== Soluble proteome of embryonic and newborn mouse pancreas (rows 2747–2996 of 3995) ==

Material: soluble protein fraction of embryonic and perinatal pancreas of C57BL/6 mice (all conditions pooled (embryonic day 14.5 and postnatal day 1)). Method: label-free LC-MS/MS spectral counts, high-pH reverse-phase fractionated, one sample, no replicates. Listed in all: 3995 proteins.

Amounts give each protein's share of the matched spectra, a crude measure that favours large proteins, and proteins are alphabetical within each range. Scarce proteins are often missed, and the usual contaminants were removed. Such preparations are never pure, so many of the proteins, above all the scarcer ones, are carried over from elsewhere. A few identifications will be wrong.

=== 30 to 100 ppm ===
Aatf Protein AATF [Q9JKX4]  annotated in: nucleus and nucleolus
Abi1 Abl interactor 1 [Q8CBW3]  annotated in: cytoplasm and nucleus
Acad11 Acyl-CoA dehydrogenase family member 11 [Q80XL6]  annotated in: peroxisome and mitochondrion
Acot9 Acyl-coenzyme A thioesterase 9, mitochondrial [Q9R0X4]  annotated in: mitochondrion
Acy1 Aminoacylase-1 [Q99JW2]  annotated in: cytoplasm
Adar Double-stranded RNA-specific adenosine deaminase [Q99MU3]  annotated in: cytoplasm and nucleus
Adi1 Acireductone dioxygenase [Q99JT9]  annotated in: cytoplasm and nucleus
Agpat3 1-acyl-sn-glycerol-3-phosphate acyltransferase gamma [Q9D517]  annotated in: endoplasmic reticulum and nucleus
Agpat4 1-acyl-sn-glycerol-3-phosphate acyltransferase delta [Q8K4X7]  annotated in: endoplasmic reticulum
Ak4 Adenylate kinase 4, mitochondrial [Q9WUR9]  annotated in: mitochondrion
Ank1 Ankyrin 1, erythroid [G5E8J2]
Ankmy2 Ankyrin repeat and MYND domain-containing protein 2 [Q3TPE9]  annotated in: cell projection and cilium
Ankrd17 Ankyrin repeat domain-containing protein 17 [Q99NH0]  annotated in: cytoplasm and nucleus
Arg1 Arginase-1 [Q61176]  annotated in: cytoplasm and cytoplasmic granule
Arhgap35 Rho GTPase-activating protein 35 [Q91YM2]  annotated in: cytoplasm and cytoskeleton
Arhgdib Rho GDP-dissociation inhibitor 2 [Q61599]  annotated in: cytoplasm and cytosol
Arid4b AT-rich interactive domain-containing protein 4B [A2CG63]  annotated in: nucleus
Atp6v1g1 V-type proton ATPase subunit G 1 [Q9CR51]  annotated in: apical cell membrane
Bcl7a B-cell CLL/lymphoma 7 protein family member A [Q9CXE2]
Bhlha15 Class A basic helix-loop-helix protein 15 [Q9QYC3]  annotated in: nucleus
Blvra Biliverdin reductase A [Q9CY64]  annotated in: cytoplasm and cytosol
Bphl Serine hydrolase BPHL [Q8R164]  annotated in: mitochondrion
Bri3bp BRI3-binding protein [Q8BXV2]  annotated in: mitochondrion
Bst2 Bone marrow stromal antigen 2 [Q8R2Q8]  annotated in: Golgi and cell membrane
Cadm1 Cell adhesion molecule 1 [Q8R5M8]  annotated in: cell membrane and synaptic cell membrane
Camk2d Calcium/calmodulin-dependent protein kinase type II subunit delta [E9Q1V9]
Ccdc88a Girdin [Q5SNZ0]  annotated in: cell membrane and cytoplasm
Cd151 CD151 antigen [O35566]  annotated in: cell membrane
Cd2bp2 CD2 antigen cytoplasmic tail-binding protein 2 [Q9CWK3]  annotated in: cytoplasm and nucleus
Cd47 Leukocyte surface antigen CD47 [Q61735]  annotated in: cell membrane
Cd82 CD82 antigen [P40237]  annotated in: cell membrane and cytoplasmic vesicle
Cdc26 Anaphase-promoting complex subunit CDC26 [Q99JP4]  annotated in: nucleus
Cdca8 Borealin [Q8BHX3]  annotated in: nucleus and nucleolus
Cdipt CDP-diacylglycerol--inositol 3-phosphatidyltransferase [Q8VDP6]  annotated in: endoplasmic reticulum and cell membrane
Cenpe Centromere-associated protein E [Q6RT24]  annotated in: cytoplasm and cytoskeleton
Cep170 Centrosomal protein of 170 kDa [Q6A065]  annotated in: cytoplasm and cytoskeleton
Cers2 Ceramide synthase 2 [Q924Z4]  annotated in: endoplasmic reticulum
Cfap20 Cilia- and flagella-associated protein 20 [Q8BTU1]  annotated in: nucleus and cytoplasm
Chid1 Chitinase domain-containing protein 1 [Q922Q9]  annotated in: secreted and lysosome
Ciz1 CDKN1A interacting zinc finger protein 1, isoform CRA_d [A2AN61]
Cnot3 CCR4-NOT transcription complex subunit 3 [Q8K0V4]  annotated in: nucleus and cytoplasm
Cnpy3 Protein canopy homolog 3 [Q9DAU1]  annotated in: endoplasmic reticulum
Commd1 COMM domain-containing protein 1 [Q8K4M5]  annotated in: nucleus and cytoplasm
Comt Catechol O-methyltransferase [O88587]  annotated in: cytoplasm and cell membrane
Cops7b COP9 signalosome complex subunit 7b [Q8BV13]  annotated in: cytoplasm and nucleus
Coq3 Ubiquinone biosynthesis O-methyltransferase, mitochondrial [Q8BMS4]  annotated in: mitochondrion
Coro7 Coronin-7 [Q9D2V7]  annotated in: Golgi and cytoplasmic vesicle
Cotl1 Coactosin-like protein [Q9CQI6]  annotated in: cytoplasm and cytoskeleton
Cox15 Heme A synthase COX15 [Q8BJ03]  annotated in: mitochondrion
Creb1 Cyclic AMP-responsive element-binding protein 1 [Q62347]
Cwf19l1 CWF19-like protein 1 [Q8CI33]
Dchs1 Protocadherin-16 [E9PVD3]  annotated in: cell membrane
Dda1 DET1- and DDB1-associated protein 1 [Q9D9Z5]
Ddx27 Probable ATP-dependent RNA helicase DDX27 [Q921N6]  annotated in: nucleus and nucleolus
Dmap1 DNA methyltransferase 1-associated protein 1 [Q9JI44]  annotated in: nucleus and cytoplasm
Dpysl5 Dihydropyrimidinase-related protein 5 [Q9EQF6]  annotated in: cytoplasm
Drap1 Dr1-associated corepressor [D3YYC2]
Ebp 3-beta-hydroxysteroid-Delta(8),Delta(7)-isomerase [P70245]  annotated in: endoplasmic reticulum and nucleus
Efl1 Elongation factor-like GTPase 1 [Q8C0D5]
Eif4b Eukaryotic translation initiation factor 4B [Q8BGD9]
Elp2 Elongator complex protein 2 [Q91WG4]  annotated in: cytoplasm and nucleus
Emc3 ER membrane protein complex subunit 3 [Q99KI3]  annotated in: endoplasmic reticulum
Enpp3 Ectonucleotide pyrophosphatase/phosphodiesterase family member 3 [Q6DYE8]  annotated in: cell membrane and apical cell membrane
Eny2 Transcription and mRNA export factor ENY2 [Q9JIX0]  annotated in: nucleus and nucleoplasm
Erbb2 Receptor tyrosine-protein kinase erbB-2 [P70424]  annotated in: cell membrane and cell projection
Ercc3 General transcription and DNA repair factor IIH helicase/translocase subunit XPB [P49135]  annotated in: nucleus
Ermp1 Endoplasmic reticulum metallopeptidase 1 [Q3UVK0]  annotated in: endoplasmic reticulum
Exosc3 Exosome complex component RRP40 [Q7TQK4]  annotated in: cytoplasm and nucleus
F11r Junctional adhesion molecule A [O88792]  annotated in: cell junction and tight junction
Fadd FAS-associated death domain protein [Q61160]  annotated in: cytoplasm
Fip1l1 Pre-mRNA 3'-end-processing factor FIP1 [Q9D824]  annotated in: nucleus
Fiz1 Flt3-interacting zinc finger protein 1 [Q9WTJ4]  annotated in: cytoplasm and nucleus
Fundc2 FUN14 domain-containing protein 2 [Q9D6K8]  annotated in: mitochondrion and nucleus
Fut11 GDP-fucose protein O-fucosyltransferase 4 [Q8BHC9]  annotated in: endoplasmic reticulum
Fyco1 FYVE and coiled-coil domain-containing protein 1 [Q8VDC1]  annotated in: cytoplasmic vesicle and autophagosome
Fyttd1 UAP56-interacting factor [Q91Z49]  annotated in: nucleus and nucleoplasm
Gbe1 1,4-alpha-glucan-branching enzyme [Q9D6Y9]
Gclc Glutamate--cysteine ligase catalytic subunit [P97494]
Gga1 ADP-ribosylation factor-binding protein GGA1 [Q8R0H9]  annotated in: Golgi and endosome membrane
Ghrl Appetite-regulating hormone [Q9EQX0]  annotated in: secreted
Gimap4 GTPase IMAP family member 4 [Q99JY3]  annotated in: cytoplasm and cytosol
Glmn Glomulin [Q8BZM1]
Gng12 Guanine nucleotide-binding protein G(I)/G(S)/G(O) subunit gamma-12 [Q9DAS9]  annotated in: cell membrane
Gpaa1 Glycosylphosphatidylinositol anchor attachment 1 protein [E9PW03]
Gpr89 Golgi pH regulator [Q8BS95]  annotated in: Golgi
Gss Glutathione synthetase [P51855]
Gtf3c5 General transcription factor 3C polypeptide 5 [Q8R2T8]  annotated in: nucleus
Hddc2 5'-deoxynucleotidase HDDC2 [Q3SXD3]
Heatr5b HEAT repeat-containing protein 5B [Q8C547]  annotated in: cytoplasm and perinuclear region
Hebp1 Heme-binding protein 1 [Q9R257]  annotated in: cytoplasm
Hint2 Adenosine 5'-monophosphoramidase HINT2 [Q9D0S9]  annotated in: mitochondrion
Hkdc1 Hexokinase HKDC1 [Q91W97]  annotated in: cytoplasm and mitochondrion
Hmox1 Heme oxygenase 1 [P14901]  annotated in: endoplasmic reticulum
Hsbp1 Heat shock factor-binding protein 1 [Q9CQZ1]  annotated in: nucleus
Igdcc4 Immunoglobulin superfamily DCC subclass member 4 [Q9EQS9]  annotated in: cell membrane
Impa1 Impa1 protein [Q80ZJ2]
Ints10 Integrator complex subunit 10 [E9Q360]
Iqsec1 IQ motif and SEC7 domain-containing protein 1 [Q8R0S2]  annotated in: cytoplasm and nucleus
Irgq Immunity-related GTPase family Q protein [Q8VIM9]  annotated in: lysosome and cytoplasmic vesicle
Kin DNA/RNA-binding protein KIN17 [Q8K339]  annotated in: nucleus and cytoplasm
Klc3 Kinesin light chain 3 [D3Z710]
Kpna1 Importin subunit alpha-5 [Q60960]  annotated in: cytoplasm and nucleus
Lars2 Probable leucine--tRNA ligase, mitochondrial [Q8VDC0]  annotated in: mitochondrion
Letmd1 LETM1 domain-containing protein 1 [Q924L1]  annotated in: mitochondrion and nucleus
Lsm6 U6 snRNA-associated Sm-like protein LSm6 [P62313]  annotated in: cytoplasm and nucleus
Maged1 Melanoma-associated antigen D1 [Q9QYH6]  annotated in: nucleus and cytoplasm
Manbal Protein MANBAL [Q9D8X0]  annotated in: membrane
Map1a Microtubule-associated protein 1A [A2ARP8]
Map4k4 Mitogen-activated protein kinase kinase kinase kinase 4 [F8VPL5]
Med24 Mediator of RNA polymerase II transcription subunit 24 [Q99K74]  annotated in: nucleus
Mff Mitochondrial fission factor [Q6PCP5]  annotated in: mitochondrion and peroxisome
Mfn1 Mitofusin-1 [Q811U4]  annotated in: mitochondrion
Mgst3 Glutathione S-transferase 3, mitochondrial [Q9CPU4]  annotated in: mitochondrion
Mical1 [F-actin]-monooxygenase MICAL1 [Q8VDP3]  annotated in: cytoplasm and cytoskeleton
Mina Bifunctional lysine-specific demethylase and histidyl-hydroxylase MINA [D3YTU3]
Mob4 MOB-like protein phocein [Q6PEB6]  annotated in: cytoplasm and perinuclear region
Mon2 Protein MON2 homolog [Q80TL7]  annotated in: early endosome membrane
Morf4l2 Mortality factor 4-like protein 2 [Q9R0Q4]  annotated in: nucleus
Mrpl15 Large ribosomal subunit protein uL15m [Q9CPR5]  annotated in: mitochondrion
Mrpl4 Large ribosomal subunit protein uL4m [Q9DCU6]  annotated in: mitochondrion
Mrps11 Small ribosomal subunit protein uS11m [Q9DCA2]  annotated in: mitochondrion
Mrps2 Small ribosomal subunit protein uS2m [Q924T2]  annotated in: mitochondrion
Mrps26 Small ribosomal subunit protein mS26 [Q80ZS3]  annotated in: mitochondrion
Mrps34 Small ribosomal subunit protein mS34 [Q9JIK9]  annotated in: mitochondrion
Mrps7 Small ribosomal subunit protein uS7m [Q80X85]  annotated in: mitochondrion
Msto1 Protein misato homolog 1 [Q2YDW2]  annotated in: mitochondrion and cytoplasm
Mzt2 Mitotic-spindle organizing protein 2 [Q9CQ25]  annotated in: cytoplasm and cytoskeleton
Naa35 N-alpha-acetyltransferase 35, NatC auxiliary subunit [Q6PHQ8]  annotated in: cytoplasm
Ncald Neurocalcin-delta [Q91X97]
Nck1 SH2/SH3 adapter protein Nck1 [Q99M51]  annotated in: cytoplasm and endoplasmic reticulum
Ndufa3 NADH dehydrogenase [ubiquinone] 1 alpha subcomplex subunit 3 [Q9CQ91]  annotated in: mitochondrion
Ndufa7 NADH dehydrogenase [ubiquinone] 1 alpha subcomplex subunit 7 [Q9Z1P6]  annotated in: mitochondrion
Ndufb3 NADH dehydrogenase [ubiquinone] 1 beta subcomplex subunit 3 [Q9CQZ6]  annotated in: mitochondrion
Ndufb9 NADH dehydrogenase [ubiquinone] 1 beta subcomplex subunit 9 [Q9CQJ8]  annotated in: mitochondrion
Ndufs8 NADH dehydrogenase [ubiquinone] iron-sulfur protein 8, mitochondrial [Q8K3J1]  annotated in: mitochondrion
Nefl Neurofilament light polypeptide [P08551]  annotated in: cell projection and axon
Nf1 Neurofibromin [Q04690]  annotated in: nucleus and nucleolus
Nipsnap3b Protein NipSnap homolog 3B [Q9CQE1]  annotated in: cytoplasm and cytosol
Nme7 Nucleoside diphosphate kinase homolog 7 [Q9QXL8]  annotated in: cytoplasm and cytoskeleton
Noc4l Nucleolar complex protein 4 homolog [Q8BHY2]  annotated in: nucleus and nucleolus
Nol11 Nucleolar protein 11 [Q8BJW5]  annotated in: nucleus and nucleolus
Nsd2 Histone-lysine N-methyltransferase NSD2 [Q8BVE8]  annotated in: nucleus and chromosome
Nsl1 Kinetochore-associated protein NSL1 homolog [E9QME3]
Ntmt1 N-terminal Xaa-Pro-Lys N-methyltransferase 1 [Q8R2U4]  annotated in: nucleus
Nynrin Protein NYNRIN [Q5DTZ0]  annotated in: membrane
Oga Protein O-GlcNAcase [Q9EQQ9]  annotated in: cytoplasm and nucleus
Ogfod3 2-oxoglutarate and iron-dependent oxygenase domain-containing protein 3 [Q9D136]  annotated in: membrane
Ogfr Opioid growth factor receptor [Q99PG2]  annotated in: cytoplasm and nucleus
Osgep Probable tRNA threonylcarbamoyladenosine biosynthesis protein Osgep [E9QMF4]
Pak4 Serine/threonine-protein kinase PAK 4 [Q8BTW9]  annotated in: cytoplasm
Palm3 Paralemmin-3 [A2TJV2]  annotated in: cytoplasm and cell membrane
Pcsk1n ProSAAS [Q9QXV0]  annotated in: secreted and Golgi
Pdpk1 3-phosphoinositide-dependent protein kinase 1 [Q9Z2A0]  annotated in: cytoplasm and nucleus
Pepd Xaa-Pro dipeptidase [Q11136]
Plekha7 Pleckstrin homology domain-containing family A member 7 [Q3UIL6]  annotated in: cell junction and adherens junction
Plscr1 Phospholipid scramblase 1 [Q9JJ00]  annotated in: cell membrane and nucleus
Plxna1 Plexin-A1 [P70206]  annotated in: cell membrane
Plxnd1 Plexin-D1 [Q3UH93]  annotated in: cell membrane and cell projection
Pm20d1 N-fatty-acyl-amino acid synthase/hydrolase PM20D1 [Q8C165]  annotated in: secreted
Pofut1 GDP-fucose protein O-fucosyltransferase 1 [Q3UXG7]
Pold3 DNA polymerase delta subunit 3 [Q9EQ28]  annotated in: cytoplasm and nucleus
Pon3 Serum paraoxonase/lactonase 3 [Q62087]  annotated in: secreted and extracellular space
Ppp2r5a Serine/threonine-protein phosphatase 2A 56 kDa regulatory subunit alpha isoform [Q6PD03]  annotated in: cytoplasm and nucleus
Ppp2r5d Protein Ppp2r5d [Q91V89]
Ppp3ca Protein phosphatase 3 catalytic subunit alpha [P63328]  annotated in: cytoplasm and cell membrane
Prmt3 Protein arginine N-methyltransferase 3 [Q922H1]  annotated in: cytoplasm and cytosol
Proc Vitamin K-dependent protein C [P33587]  annotated in: secreted and Golgi
Ptgfrn Prostaglandin F2 receptor negative regulator [Q9WV91]  annotated in: endoplasmic reticulum and Golgi
Qki KH domain-containing RNA-binding protein QKI [Q9QYS9]  annotated in: cytoplasm and nucleus
Rab32 Ras-related protein Rab-32 [Q9CZE3]  annotated in: mitochondrion and cytoplasmic vesicle
Rab5b Ras-related protein Rab-5B [P61021]  annotated in: cell membrane and early endosome membrane
Rab9a Ras-related protein Rab-9A [Q9R0M6]  annotated in: cell membrane and endoplasmic reticulum
Rbbp5 Retinoblastoma-binding protein 5 [Q8BX09]  annotated in: nucleus
Rbm22 Pre-mRNA-splicing factor RBM22 [Q8BHS3]  annotated in: nucleus and cytoplasm
Rbm27 RNA-binding protein 27 [Q5SFM8]  annotated in: cytoplasm and nucleus
Rbm42 RNA-binding protein 42 [Q91V81]  annotated in: nucleus and cytoplasm
Rcsd1 CapZ-interacting protein [Q3UZA1]
Rer1 Protein RER1 [Q9CQU3]  annotated in: Golgi
Rheb GTP-binding protein Rheb [Q921J2]  annotated in: endomembrane system and lysosome
Rpia Ribose-5-phosphate isomerase [P47968]
Rpl7l1 Large ribosomal subunit protein uL30-like 1 [Q9D8M4]
Rragc Ras-related GTP-binding protein C [Q99K70]  annotated in: cytoplasm and nucleus
Scaf11 Protein Scaf11 [E9PZM7]
Scamp2 Secretory carrier-associated membrane protein 2 [Q9ERN0]  annotated in: Golgi and recycling endosome membrane
Scrn1 Secernin-1 [Q9CZC8]  annotated in: cytoplasm
Selenof Selenoprotein F [Q9ERR7]  annotated in: endoplasmic reticulum
Selenoh Selenoprotein H [Q3UQA7]
Selenos Selenoprotein S [Q9BCZ4]  annotated in: endoplasmic reticulum and cytoplasm
Serpina1d Alpha-1-antitrypsin 1-4 [Q00897]  annotated in: secreted
Serping1 Plasma protease C1 inhibitor [A2ATR8]
Sestd1 SEC14 domain and spectrin repeat-containing protein 1 [Q80UK0]
Setd3 Actin-histidine N-methyltransferase [Q91WC0]  annotated in: cytoplasm and nucleus
Sh3bgrl Adapter Sh3bgrl [Q9JJU8]  annotated in: cytoplasm and cytosol
Sh3glb1 Endophilin-B1 [Q9JK48]  annotated in: cytoplasm and Golgi
Shtn1 Shootin-1 [Q8K2Q9]  annotated in: perikaryon and cell projection
Slc25a1 Tricarboxylate transport protein, mitochondrial [Q8JZU2]  annotated in: mitochondrion
Slc35e1 Solute carrier family 35 member E1 [Q8CD26]  annotated in: membrane
Slc39a7 Zinc transporter SLC39A7 [Q31125]  annotated in: endoplasmic reticulum and Golgi
Slirp SRA stem-loop-interacting RNA-binding protein, mitochondrial [Q9D8T7]  annotated in: mitochondrion and nucleus
Slit3 Slit homolog 3 protein [Q9WVB4]  annotated in: secreted
Smad3 Mothers against decapentaplegic homolog 3 [Q8BUN5]  annotated in: cytoplasm and nucleus
Snrpb2 U2 small nuclear ribonucleoprotein B'' [Q9CQI7]  annotated in: nucleus
Snx7 Sorting nexin-7 [Q9CY18]  annotated in: early endosome membrane
Spcs1 Signal peptidase complex subunit 1 [Q9D958]  annotated in: endoplasmic reticulum
Srgap2 SLIT-ROBO Rho GTPase-activating protein 2 [Q91Z67]  annotated in: cell membrane and cell projection
Srsf10 Serine/arginine-rich-splicing factor 10 [Q3TFP0]
Stam Signal transducing adapter molecule 1 [P70297]  annotated in: cytoplasm and early endosome membrane
Stbd1 Starch-binding domain-containing protein 1 [Q8C7E7]  annotated in: preautophagosomal structure membrane and endoplasmic reticulum
Stx16 Syntaxin-16 [Q8BVI5]  annotated in: Golgi
Suz12 Polycomb protein Suz12 [Q80U70]  annotated in: nucleus and chromosome
Swi5 DNA repair protein SWI5 homolog [Q8K3D3]  annotated in: nucleus
Synj2bp Synaptojanin-2-binding protein [Q9D6K5]  annotated in: mitochondrion and cytoplasm
Synpo Synaptopodin [E9Q3E2]
Taf5 Transcription initiation factor TFIID subunit 5 [F8VPY2]
Tax1bp3 Tax1-binding protein 3 [Q9DBG9]  annotated in: cytoplasm and nucleus
Tbc1d15 TBC1 domain family member 15 [Q9CXF4]  annotated in: cytoplasm
Tbc1d2b TBC1 domain family member 2B [Q3U0J8]  annotated in: early endosome
Tead1 Tead1 protein [Q6PAQ8]
Terf2ip Telomeric repeat-binding factor 2-interacting protein 1 [Q91VL8]  annotated in: nucleus and cytoplasm
Thoc3 THO complex subunit 3 [Q8VE80]  annotated in: nucleus
Timm23 Mitochondrial import inner membrane translocase subunit Tim23 [Q9WTQ8]  annotated in: mitochondrion
Tm9sf1 Transmembrane 9 superfamily member 1 [D6RGM8]
Tmed7 Protein Tmed7 [E9Q7G1]
Tmem14c Transmembrane protein 14C [Q9CQN6]  annotated in: mitochondrion
Tmem175 Endosomal/lysosomal proton channel TMEM175 [Q9CXY1]  annotated in: endosome membrane and lysosome
Tmem260 Protein O-mannosyl-transferase TMEM260 [Q8BMD6]  annotated in: endoplasmic reticulum
Tmem87a Transmembrane protein 87A [A2AQJ7]
Tor1b Torsin-1B [Q9ER41]  annotated in: endoplasmic reticulum and nucleus
Trappc6b Trafficking protein particle complex subunit 6B [Q9D289]  annotated in: Golgi and endoplasmic reticulum
Trim56 E3 ubiquitin-protein ligase TRIM56 [Q80VI1]  annotated in: cytoplasm
Trir Telomerase RNA component interacting RNase [Q9D735]
Tubb4a Tubulin beta-4A chain [Q9D6F9]  annotated in: cytoplasm and cytoskeleton
Ube2c Ubiquitin-conjugating enzyme E2 C [Q9D1C1]
Ube3c Ubiquitin-protein ligase E3C [Q80U95]
Ublcp1 Ubiquitin-like domain-containing CTD phosphatase 1 [Q8BGR9]  annotated in: nucleus
Ubxn7 UBX domain-containing protein 7 [Q6P5G6]  annotated in: nucleus
Uchl1 Ubiquitin carboxyl-terminal hydrolase isozyme L1 [Q9R0P9]  annotated in: cytoplasm and endoplasmic reticulum
Upf3b Protein Upf3b [Q3ULL6]
Usp19 Ubiquitin carboxyl-terminal hydrolase [E9Q9M5]
Utp11 Probable U3 small nucleolar RNA-associated protein 11 [Q9CZJ1]  annotated in: nucleus and nucleolus
Utp18 U3 small nucleolar RNA-associated protein 18 homolog [Q5SSI6]  annotated in: nucleus and nucleolus
Vps13a Intermembrane lipid transfer protein VPS13A [Q5H8C4]  annotated in: mitochondrion and endoplasmic reticulum
Vps52 Vacuolar protein sorting-associated protein 52 homolog [Q8C754]  annotated in: Golgi and endosome membrane
Wdr48 WD repeat-containing protein 48 [Q8BH57]  annotated in: nucleus and cytoplasm
Yars2 Tyrosine--tRNA ligase, mitochondrial [Q8BYL4]  annotated in: mitochondrion
Yif1b Protein YIF1B [Q9CX30]  annotated in: endoplasmic reticulum and Golgi
Zc3hav1l Zinc finger CCCH-type antiviral protein 1-like [Q8BFR1]
Zcchc3 Zinc finger CCHC domain-containing protein 3 [Q8BPK2]  annotated in: cytoplasm
Znf280d Zinc finger protein 280D [Q68FE8]  annotated in: nucleus
Zwilch Protein zwilch homolog [G3X9Z0]